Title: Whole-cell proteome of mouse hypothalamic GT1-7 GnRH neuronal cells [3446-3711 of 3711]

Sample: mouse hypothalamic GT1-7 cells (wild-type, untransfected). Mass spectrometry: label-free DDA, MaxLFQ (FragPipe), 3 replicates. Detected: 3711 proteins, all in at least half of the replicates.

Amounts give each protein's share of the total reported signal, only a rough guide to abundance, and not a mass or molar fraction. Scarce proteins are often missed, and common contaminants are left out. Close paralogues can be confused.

3446. Aars2, Alanine--tRNA ligase, mitochondrial  12 ppm
3447. Luzp1, Leucine zipper protein 1  12 ppm
3448. Rbm26, RNA-binding protein 26  12 ppm
3449. Bmp1, Bone morphogenetic protein 1  12 ppm
3450. Mlycd, Malonyl-CoA decarboxylase, mitochondrial  12 ppm, detected in 2 of 3
3451. Mfn1, Mitofusin-1  12 ppm
3452. Pelo, Protein pelota homolog  12 ppm
3453. Mms19, MMS19 nucleotide excision repair protein homolog  12 ppm, detected in 2 of 3
3454. Pmf1, Polyamine-modulated factor 1  12 ppm, detected in 2 of 3
3455. Loxl2, Lysyl oxidase homolog 2  12 ppm
3456. Gtf3c1, General transcription factor 3C polypeptide 1  12 ppm
3457. Nrp2, Neuropilin-2  11 ppm
3458. Prss23, Serine protease 23  11 ppm
3459. Dst, Dystonin  11 ppm, detected in 2 of 3
3460. Dbr1, Lariat debranching enzyme  11 ppm, detected in 2 of 3
3461. Ube2e1, Ubiquitin-conjugating enzyme E2 E1  11 ppm, detected in 2 of 3
3462. Cnp, 2',3'-cyclic-nucleotide 3'-phosphodiesterase  11 ppm
3463. Xlr, X-linked lymphocyte-regulated protein PM1  11 ppm, detected in 2 of 3
3464. Zbtb8os, Protein archease  11 ppm, detected in 2 of 3
3465. Pcif1, mRNA (2'-O-methyladenosine-N(6)-)-methyltransferase  11 ppm, detected in 2 of 3
3466. Polr1c, DNA-directed RNA polymerases I and III subunit RPAC1  11 ppm, detected in 2 of 3
3467. Cpox, Oxygen-dependent coproporphyrinogen-III oxidase, mitochondrial  11 ppm
3468. Hectd1, E3 ubiquitin-protein ligase HECTD1  11 ppm
3469. Helb, DNA helicase B  11 ppm
3470. Rnf214, RING finger protein 214  11 ppm
3471. Kiaa0319l, Dyslexia-associated protein KIAA0319-like protein  11 ppm, detected in 2 of 3
3472. Msra, Mitochondrial peptide methionine sulfoxide reductase  11 ppm, detected in 2 of 3
3473. Sin3a, Paired amphipathic helix protein Sin3a  11 ppm, detected in 2 of 3
3474. Ephb2, Ephrin type-B receptor 2  11 ppm
3475. Mlf2, Myeloid leukemia factor 2  11 ppm, detected in 2 of 3
3476. Ctc1, CST complex subunit CTC1  11 ppm, detected in 2 of 3
3477. Sap130, Histone deacetylase complex subunit SAP130  11 ppm, detected in 2 of 3
3478. Ube2q1, Ubiquitin-conjugating enzyme E2 Q1  11 ppm
3479. Custos, Protein CUSTOS  11 ppm
3480. Arhgef12, Rho guanine nucleotide exchange factor 12  11 ppm
3481. Mocs3, Adenylyltransferase and sulfurtransferase MOCS3  11 ppm, detected in 2 of 3
3482. Rdh13, Retinol dehydrogenase 13  11 ppm
3483. Trim2, Tripartite motif-containing protein 2  11 ppm, detected in 2 of 3
3484. Epn2, Epsin-2  11 ppm, detected in 2 of 3
3485. Cog2, Conserved oligomeric Golgi complex subunit 2  11 ppm
3486. Nup58, Nucleoporin p58/p45  11 ppm, detected in 2 of 3
3487. Slc9a6, Sodium/hydrogen exchanger 6  11 ppm
3488. Xylb, Xylulose kinase  11 ppm
3489. Vps51, Vacuolar protein sorting-associated protein 51 homolog  11 ppm
3490. Arhgef40, Rho guanine nucleotide exchange factor 40  11 ppm
3491. Pi4kb, Phosphatidylinositol 4-kinase beta  11 ppm, detected in 2 of 3
3492. Akap13, A-kinase anchor protein 13  11 ppm
3493. Abcc5, ATP-binding cassette sub-family C member 5  11 ppm, detected in 2 of 3
3494. Prkaa2, 5'-AMP-activated protein kinase catalytic subunit alpha-2  11 ppm
3495. Dars2, Aspartate--tRNA ligase, mitochondrial  11 ppm, detected in 2 of 3
3496. Srp19, Signal recognition particle 19 kDa protein  11 ppm, detected in 2 of 3
3497. Ahsa2, Activator of 90 kDa heat shock protein ATPase homolog 2  11 ppm, detected in 2 of 3
3498. Wdr62, WD repeat-containing protein 62  11 ppm
3499. Timm21, Mitochondrial import inner membrane translocase subunit Tim21  11 ppm, detected in 2 of 3
3500. Ggcx, Vitamin K-dependent gamma-carboxylase  11 ppm, detected in 2 of 3
3501. Gar1, H/ACA ribonucleoprotein complex subunit 1  11 ppm, detected in 2 of 3
3502. Ror2, Tyrosine-protein kinase transmembrane receptor ROR2  10 ppm
3503. Mrps25, Small ribosomal subunit protein mS25  10 ppm, detected in 2 of 3
3504. Commd10, COMM domain-containing protein 10  10 ppm, detected in 2 of 3
3505. Hdac7, Histone deacetylase 7  10 ppm, detected in 2 of 3
3506. Keap1, Kelch-like ECH-associated protein 1  10 ppm
3507. Tmem63b, Mechanosensitive cation channel TMEM63B  10 ppm, detected in 2 of 3
3508. Scaf8, SR-related and CTD-associated factor 8  10 ppm
3509. Ark2n, Protein ARK2N  10 ppm, detected in 2 of 3
3510. Slc22a23, Solute carrier family 22 member 23  10 ppm, detected in 2 of 3
3511. Smdt1, Essential MCU regulator, mitochondrial  10 ppm, detected in 2 of 3
3512. Foxk1, Forkhead box protein K1  10 ppm, detected in 2 of 3
3513. Cnot11, CCR4-NOT transcription complex subunit 11  10 ppm, detected in 2 of 3
3514. Lrig2, Leucine-rich repeats and immunoglobulin-like domains protein 2  10 ppm, detected in 2 of 3
3515. Chchd5, Coiled-coil-helix-coiled-coil-helix domain-containing protein 5  10 ppm, detected in 2 of 3
3516. Bckdk, Branched-chain alpha-ketoacid dehydrogenase kinase  10 ppm, detected in 2 of 3
3517. Mre11, Double-strand break repair protein MRE11  10 ppm, detected in 2 of 3
3518. Ago2, Protein argonaute-2  10 ppm, detected in 2 of 3
3519. Tcf25, Ribosome quality control complex subunit TCF25  10 ppm
3520. Ccdc43, Coiled-coil domain-containing protein 43  10 ppm, detected in 2 of 3
3521. Maz, Myc-associated zinc finger protein  10 ppm, detected in 2 of 3
3522. Med30, Mediator of RNA polymerase II transcription subunit 30  10 ppm
3523. Zfand6, AN1-type zinc finger protein 6  9.9 ppm, detected in 2 of 3
3524. Afap1, Actin filament-associated protein 1  9.8 ppm, detected in 2 of 3
3525. Baiap2, BAR/IMD domain-containing adapter protein 2  9.8 ppm, detected in 2 of 3
3526. Nelfcd, Negative elongation factor D  9.8 ppm, detected in 2 of 3
3527. Cwc27, Spliceosome-associated protein CWC27 homolog  9.8 ppm
3528. Wapl, Wings apart-like protein homolog  9.8 ppm
3529. Ankrd40, Ankyrin repeat domain-containing protein 40  9.7 ppm, detected in 2 of 3
3530. Crtc2, CREB-regulated transcription coactivator 2  9.7 ppm, detected in 2 of 3
3531. Itfg1, T-cell immunomodulatory protein  9.7 ppm
3532. Katnb1, Katanin p80 WD40 repeat-containing subunit B1  9.7 ppm
3533. Snw1, SNW domain-containing protein 1  9.7 ppm, detected in 2 of 3
3534. Glmn, Glomulin  9.7 ppm, detected in 2 of 3
3535. Agpat3, 1-acyl-sn-glycerol-3-phosphate acyltransferase gamma  9.7 ppm, detected in 2 of 3
3536. Rufy3, Protein RUFY3  9.6 ppm, detected in 2 of 3
3537. Wdr45, WD repeat domain phosphoinositide-interacting protein 4  9.6 ppm, detected in 2 of 3
3538. Ttc1, Tetratricopeptide repeat protein 1  9.6 ppm, detected in 2 of 3
3539. Gas1, Growth arrest-specific protein 1  9.6 ppm
3540. Polr2a, DNA-directed RNA polymerase II subunit RPB1  9.6 ppm, detected in 2 of 3
3541. Abhd17b, Alpha/beta hydrolase domain-containing protein 17B  9.6 ppm, detected in 2 of 3
3542. Tbc1d10a, TBC1 domain family member 10A  9.4 ppm, detected in 2 of 3
3543. Ppp1r13l, RelA-associated inhibitor  9.4 ppm
3544. Msi1, RNA-binding protein Musashi homolog 1  9.4 ppm, detected in 2 of 3
3545. Ralgapb, Ral GTPase-activating protein subunit beta  9.3 ppm
3546. Arap1, Arf-GAP with Rho-GAP domain, ANK repeat and PH domain-containing protein 1  9.3 ppm, detected in 2 of 3
3547. Stk4, Serine/threonine-protein kinase 4  9.3 ppm, detected in 2 of 3
3548. Ikbkb, Inhibitor of nuclear factor kappa-B kinase subunit beta  9.3 ppm, detected in 2 of 3
3549. Sec16a, Protein transport protein Sec16A  9.2 ppm
3550. Papola, Poly(A) polymerase alpha  9.2 ppm, detected in 2 of 3
3551. Gabpb2, GA-binding protein subunit beta-2  9.2 ppm, detected in 2 of 3
3552. Sap30, Histone deacetylase complex subunit SAP30  9.1 ppm, detected in 2 of 3
3553. Nup160, Nuclear pore complex protein Nup160  9.1 ppm, detected in 2 of 3
3554. Plppr4, Phospholipid phosphatase-related protein type 4  9.1 ppm, detected in 2 of 3
3555. Cnot3, CCR4-NOT transcription complex subunit 3  9 ppm, detected in 2 of 3
3556. Ssc5d, Soluble scavenger receptor cysteine-rich domain-containing protein SSC5D  9 ppm, detected in 2 of 3
3557. Uevld, Ubiquitin-conjugating enzyme E2 variant 3  9 ppm, detected in 2 of 3
3558. Pcbp4, Poly(rC)-binding protein 4  8.9 ppm, detected in 2 of 3
3559. Klc4, Kinesin light chain 4  8.9 ppm
3560. Atg7, Ubiquitin-like modifier-activating enzyme ATG7  8.9 ppm
3561. Ccser1, Serine-rich coiled-coil domain-containing protein 1  8.9 ppm, detected in 2 of 3
3562. Vipas39, Spermatogenesis-defective protein 39 homolog  8.9 ppm, detected in 2 of 3
3563. Znf598, E3 ubiquitin-protein ligase ZNF598  8.8 ppm
3564. Il6st, Interleukin-6 receptor subunit beta  8.8 ppm
3565. Akap1, A-kinase anchor protein 1, mitochondrial  8.8 ppm, detected in 2 of 3
3566. Coq6, Ubiquinone biosynthesis monooxygenase COQ6, mitochondrial  8.7 ppm, detected in 2 of 3
3567. Dkc1, H/ACA ribonucleoprotein complex subunit DKC1  8.7 ppm, detected in 2 of 3
3568. Rprd2, Regulation of nuclear pre-mRNA domain-containing protein 2  8.6 ppm, detected in 2 of 3
3569. Hemk2, Methyltransferase HEMK2  8.6 ppm, detected in 2 of 3
3570. Cic, Protein capicua homolog  8.6 ppm, detected in 2 of 3
3571. Sec22a, Vesicle-trafficking protein SEC22a  8.6 ppm, detected in 2 of 3
3572. Cdh6, Cadherin-6  8.6 ppm, detected in 2 of 3
3573. Sdhaf4, Succinate dehydrogenase assembly factor 4, mitochondrial  8.5 ppm, detected in 2 of 3
3574. Trmt5, tRNA (guanine(37)-N(1))-methyltransferase  8.5 ppm
3575. Rprd1a, Regulation of nuclear pre-mRNA domain-containing protein 1A  8.4 ppm, detected in 2 of 3
3576. Tsc2, Tuberin  8.4 ppm, detected in 2 of 3
3577. Gnl3l, Guanine nucleotide-binding protein-like 3-like protein  8.4 ppm, detected in 2 of 3
3578. Rbm17, Splicing factor 45  8.4 ppm, detected in 2 of 3
3579. Ddx27, Probable ATP-dependent RNA helicase DDX27  8.3 ppm
3580. Itm2c, Integral membrane protein 2C  8.3 ppm, detected in 2 of 3
3581. Tuft1, Tuftelin  8.3 ppm, detected in 2 of 3
3582. Pik3cb, Phosphatidylinositol 4,5-bisphosphate 3-kinase catalytic subunit beta isoform  8.2 ppm, detected in 2 of 3
3583. Rpp30, Ribonuclease P protein subunit p30  8.2 ppm
3584. Grpel2, GrpE protein homolog 2, mitochondrial  8.2 ppm, detected in 2 of 3
3585. Mcat, Malonyl-CoA-acyl carrier protein transacylase, mitochondrial  8.2 ppm, detected in 2 of 3
3586. Hsdl1, Inactive hydroxysteroid dehydrogenase-like protein 1  8 ppm, detected in 2 of 3
3587. Timeless, Protein timeless homolog  8 ppm, detected in 2 of 3
3588. Tbc1d9b, TBC1 domain family member 9B  8 ppm, detected in 2 of 3
3589. Asap1, Arf-GAP with SH3 domain, ANK repeat and PH domain-containing protein 1  8 ppm
3590. Prc1, Protein regulator of cytokinesis 1  8 ppm, detected in 2 of 3
3591. Nrf1, Nuclear respiratory factor 1  8 ppm, detected in 2 of 3
3592. Tia1, Cytotoxic granule associated RNA binding protein TIA1  7.9 ppm, detected in 2 of 3
3593. Gtf3c2, General transcription factor 3C polypeptide 2  7.9 ppm, detected in 2 of 3
3594. Trmt1l, tRNA (guanine(27)-N(2))-dimethyltransferase  7.9 ppm, detected in 2 of 3
3595. Mtrfr, Mitochondrial translation release factor in rescue  7.9 ppm, detected in 2 of 3
3596. Map3k7, Mitogen-activated protein kinase kinase kinase 7  7.8 ppm, detected in 2 of 3
3597. Nacc1, Nucleus accumbens-associated protein 1  7.8 ppm
3598. Cog6, Conserved oligomeric Golgi complex subunit 6  7.8 ppm
3599. Pxdn, Peroxidasin homolog  7.8 ppm
3600. Pgghg, Protein-glucosylgalactosylhydroxylysine glucosidase  7.8 ppm, detected in 2 of 3
3601. Nfatc2ip, NFATC2-interacting protein  7.8 ppm
3602. Ect2, Protein ECT2  7.7 ppm, detected in 2 of 3
3603. Cnnm3, Metal transporter CNNM3  7.7 ppm, detected in 2 of 3
3604. Fhip2a, FHF complex subunit HOOK interacting protein 2A  7.7 ppm
3605. Uvrag, UV radiation resistance-associated protein  7.6 ppm, detected in 2 of 3
3606. Rad21, Double-strand-break repair protein rad21 homolog  7.6 ppm, detected in 2 of 3
3607. Agap1, Arf-GAP with GTPase, ANK repeat and PH domain-containing protein 1  7.6 ppm, detected in 2 of 3
3608. Csf1, Macrophage colony-stimulating factor 1  7.5 ppm, detected in 2 of 3
3609. Acsl5, Long-chain-fatty-acid--CoA ligase 5  7.5 ppm, detected in 2 of 3
3610. Fyn, Tyrosine-protein kinase Fyn  7.5 ppm, detected in 2 of 3
3611. Ercc4, DNA repair endonuclease XPF  7.5 ppm
3612. Actr8, Actin-related protein 8  7.4 ppm, detected in 2 of 3
3613. Cwf19l1, CWF19-like protein 1  7.4 ppm, detected in 2 of 3
3614. Arhgap35, Rho GTPase-activating protein 35  7.4 ppm, detected in 2 of 3
3615. Pgap1, GPI inositol-deacylase  7.3 ppm, detected in 2 of 3
3616. Mtcl2, Microtubule cross-linking factor 2  7.3 ppm, detected in 2 of 3
3617. Gne, Bifunctional UDP-N-acetylglucosamine 2-epimerase/N-acetylmannosamine kinase  7.3 ppm
3618. Pip4k2b, Phosphatidylinositol 5-phosphate 4-kinase type-2 beta  7.2 ppm, detected in 2 of 3
3619. Fbxl20, F-box/LRR-repeat protein 20  7.2 ppm, detected in 2 of 3
3620. Nup188, Nucleoporin NUP188  7.2 ppm, detected in 2 of 3
3621. Aagab, Alpha- and gamma-adaptin-binding protein p34  7.1 ppm, detected in 2 of 3
3622. Ctnnal1, Alpha-catulin  7.1 ppm, detected in 2 of 3
3623. Pip5k1a, Phosphatidylinositol 4-phosphate 5-kinase type-1 alpha  7 ppm
3624. Aldh1l2, Mitochondrial 10-formyltetrahydrofolate dehydrogenase  7 ppm, detected in 2 of 3
3625. Psmb10, Proteasome subunit beta type-10  7 ppm, detected in 2 of 3
3626. Sos1, Son of sevenless homolog 1  7 ppm, detected in 2 of 3
3627. Qrsl1, Glutamyl-tRNA(Gln) amidotransferase subunit A, mitochondrial  7 ppm, detected in 2 of 3
3628. Klhl22, Kelch-like protein 22  7 ppm, detected in 2 of 3
3629. Rgp1, RAB6A-GEF complex partner protein 2  6.9 ppm, detected in 2 of 3
3630. Luc7l3, Luc7-like protein 3  6.9 ppm, detected in 2 of 3
3631. Smarcd3, SWI/SNF-related matrix-associated actin-dependent regulator of chromatin subfamily D member 3  6.8 ppm, detected in 2 of 3
3632. Med12, Mediator of RNA polymerase II transcription subunit 12  6.8 ppm, detected in 2 of 3
3633. Tab2, TGF-beta-activated kinase 1 and MAP3K7-binding protein 2  6.8 ppm
3634. B3gat3, Galactosylgalactosylxylosylprotein 3-beta-glucuronosyltransferase 3  6.8 ppm, detected in 2 of 3
3635. Trip12, E3 ubiquitin-protein ligase TRIP12  6.8 ppm
3636. Nacad, NAC-alpha domain-containing protein 1  6.8 ppm
3637. Erlec1, Endoplasmic reticulum lectin 1  6.7 ppm, detected in 2 of 3
3638. Ldah, Lipid droplet-associated hydrolase  6.7 ppm, detected in 2 of 3
3639. Atg101, Autophagy-related protein 101  6.7 ppm, detected in 2 of 3
3640. Acad10, Acyl-CoA dehydrogenase family member 10  6.7 ppm, detected in 2 of 3
3641. Hnrnpc, Heterogeneous nuclear ribonucleoproteins C1/C2  6.7 ppm, detected in 2 of 3
3642. Rars2, Probable arginine--tRNA ligase, mitochondrial  6.6 ppm
3643. Cth, Cystathionine gamma-lyase  6.6 ppm
3644. Gpc4, Glypican-4  6.6 ppm, detected in 2 of 3
3645. Dus3l, tRNA-dihydrouridine(47) synthase [NAD(P)(+)]-like  6.5 ppm, detected in 2 of 3
3646. Trim56, E3 ubiquitin-protein ligase TRIM56  6.5 ppm, detected in 2 of 3
3647. Gpatch8, G patch domain-containing protein 8  6.4 ppm, detected in 2 of 3
3648. Sh2b1, SH2B adapter protein 1  6.3 ppm, detected in 2 of 3
3649. Ppp2r5b, Serine/threonine-protein phosphatase 2A 56 kDa regulatory subunit beta isoform  6.3 ppm, detected in 2 of 3
3650. Tmem158, Transmembrane protein 158  6.2 ppm, detected in 2 of 3
3651. Zdhhc17, Palmitoyltransferase ZDHHC17  6.1 ppm, detected in 2 of 3
3652. Acy3, N-acyl-aromatic-L-amino acid amidohydrolase (carboxylate-forming)  6.1 ppm, detected in 2 of 3
3653. Smg9, Nonsense-mediated mRNA decay factor SMG9  6.1 ppm, detected in 2 of 3
3654. Abcb6, ATP-binding cassette sub-family B member 6  6.1 ppm, detected in 2 of 3
3655. Ncdn, Neurochondrin  6.1 ppm, detected in 2 of 3
3656. Dym, Dymeclin  6 ppm, detected in 2 of 3
3657. Noa1, Nitric oxide-associated protein 1  5.9 ppm, detected in 2 of 3
3658. Chd1l, Chromodomain-helicase-DNA-binding protein 1-like  5.9 ppm, detected in 2 of 3
3659. Shmt1, Serine hydroxymethyltransferase, cytosolic  5.8 ppm, detected in 2 of 3
3660. Mbd3, Methyl-CpG-binding domain protein 3  5.8 ppm, detected in 2 of 3
3661. Trmt11, tRNA (guanine(10)-N(2))-methyltransferase TRMT11  5.7 ppm, detected in 2 of 3
3662. Lrrc41, Leucine-rich repeat-containing protein 41  5.7 ppm, detected in 2 of 3
3663. Abhd5, 1-acylglycerol-3-phosphate O-acyltransferase ABHD5  5.7 ppm, detected in 2 of 3
3664. Pou2f1, POU domain, class 2, transcription factor 1  5.7 ppm, detected in 2 of 3
3665. Igf2bp2, Insulin-like growth factor 2 mRNA-binding protein 2  5.7 ppm, detected in 2 of 3
3666. Rbm42, RNA-binding protein 42  5.6 ppm, detected in 2 of 3
3667. Vps39, Vam6/Vps39-like protein  5.6 ppm, detected in 2 of 3
3668. Mtmr3, Phosphatidylinositol-3,5-bisphosphate 3-phosphatase MTMR3  5.6 ppm, detected in 2 of 3
3669. Nhp2, H/ACA ribonucleoprotein complex subunit 2  5.5 ppm, detected in 2 of 3
3670. Haus3, HAUS augmin-like complex subunit 3  5.5 ppm, detected in 2 of 3
3671. Ttc39b, Tetratricopeptide repeat protein 39B  5.4 ppm, detected in 2 of 3
3672. Thoc3, THO complex subunit 3  5.4 ppm, detected in 2 of 3
3673. Abcb8, Mitochondrial potassium channel ATP-binding subunit  5.4 ppm, detected in 2 of 3
3674. Atp11a, Phospholipid-transporting ATPase IH  5.4 ppm, detected in 2 of 3
3675. Cog1, Conserved oligomeric Golgi complex subunit 1  5.3 ppm
3676. Zwilch, Protein zwilch homolog  5.3 ppm, detected in 2 of 3
3677. Tbc1d13, TBC1 domain family member 13  5.2 ppm, detected in 2 of 3
3678. Vcpip1, Deubiquitinating protein VCPIP1  5.2 ppm, detected in 2 of 3
3679. Ank1, Ankyrin-1  5.1 ppm, detected in 2 of 3
3680. Zfyve27, Protrudin  5 ppm, detected in 2 of 3
3681. Pitpnm1, Membrane-associated phosphatidylinositol transfer protein 1  4.9 ppm, detected in 2 of 3
3682. Fbxw8, F-box/WD repeat-containing protein 8  4.9 ppm, detected in 2 of 3
3683. Carmil1, F-actin-uncapping protein LRRC16A  4.8 ppm
3684. Ncapg2, Condensin-2 complex subunit G2  4.6 ppm, detected in 2 of 3
3685. Thada, tRNA (32-2'-O)-methyltransferase regulator THADA  4.5 ppm, detected in 2 of 3
3686. Prpf40a, Pre-mRNA-processing factor 40 homolog A  4.4 ppm, detected in 2 of 3
3687. Pdzd11, PDZ domain-containing protein 11  4.3 ppm, detected in 2 of 3
3688. Tyw1, S-adenosyl-L-methionine-dependent tRNA 4-demethylwyosine synthase TYW1  4.3 ppm, detected in 2 of 3
3689. Lrig1, Leucine-rich repeats and immunoglobulin-like domains protein 1  4.2 ppm, detected in 2 of 3
3690. Mkln1, Muskelin  4.2 ppm, detected in 2 of 3
3691. Trio, Triple functional domain protein  4.2 ppm, detected in 2 of 3
3692. Znfx1, NFX1-type zinc finger-containing protein 1  3.9 ppm, detected in 2 of 3
3693. Radil, Ras-associating and dilute domain-containing protein  3.8 ppm, detected in 2 of 3
3694. Ccdc88a, Girdin  3.8 ppm, detected in 2 of 3
3695. Casp6, Caspase-6  3.7 ppm, detected in 2 of 3
3696. Tpst1, Protein-tyrosine sulfotransferase 1  3.6 ppm, detected in 2 of 3
3697. Nf1, Neurofibromin  3.6 ppm, detected in 2 of 3
3698. Tbrg4, FAST kinase domain-containing protein 4  3.5 ppm, detected in 2 of 3
3699. Brap, BRCA1-associated protein  3.3 ppm, detected in 2 of 3
3700. Dcaf5, DDB1- and CUL4-associated factor 5  3.3 ppm, detected in 2 of 3
3701. Ncapd3, Condensin-2 complex subunit D3  3.1 ppm, detected in 2 of 3
3702. Cnnm2, Metal transporter CNNM2  3 ppm, detected in 2 of 3
3703. Pign, GPI ethanolamine phosphate transferase 1  3 ppm, detected in 2 of 3
3704. Pdcd2, Programmed cell death protein 2  2.9 ppm, detected in 2 of 3
3705. Cdkl5, Cyclin-dependent kinase-like 5  2.8 ppm, detected in 2 of 3
3706. Zfyve1, Zinc finger FYVE domain-containing protein 1  2.7 ppm, detected in 2 of 3
3707. Sun1, SUN domain-containing protein 1  2.7 ppm, detected in 2 of 3
3708. Smg8, Nonsense-mediated mRNA decay factor SMG8  2.5 ppm, detected in 2 of 3
3709. Pik3r2, Phosphatidylinositol 3-kinase regulatory subunit beta  2.3 ppm, detected in 2 of 3
3710. Ralgapa1, Ral GTPase-activating protein subunit alpha-1  2.3 ppm, detected in 2 of 3
3711. Dock6, Dedicator of cytokinesis protein 6  1.9 ppm, detected in 2 of 3